== Gallus gallus RAPH1 – Ras association (RalGDS/AF-6) and pleckstrin homology domains 1 [A0A3Q2UJ82] ==

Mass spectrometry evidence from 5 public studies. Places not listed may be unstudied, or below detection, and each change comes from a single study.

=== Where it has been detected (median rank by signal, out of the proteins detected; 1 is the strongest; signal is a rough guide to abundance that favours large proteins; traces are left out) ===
liver — rank 1900 of 5300 (1 study)
embryonic fibroblasts — rank 1400 of 2300 (1 study)
brain — rank 2600 of 6300 (1 study)
bursa of Fabricius (Gallus gallus with Reticuloendotheliosis virus) — rank 2800 of 5600 (1 study)

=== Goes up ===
chondrogenic micromass cultures from chicken embryonic limb bud chondroprogenitor cells | day 15 vs day 1 of chondrogenic culture | 3.1x (n=3)
chondrogenic micromass cultures from chicken embryonic limb bud chondroprogenitor cells | day 6 vs day 1 of chondrogenic culture | 1.6x (n=3)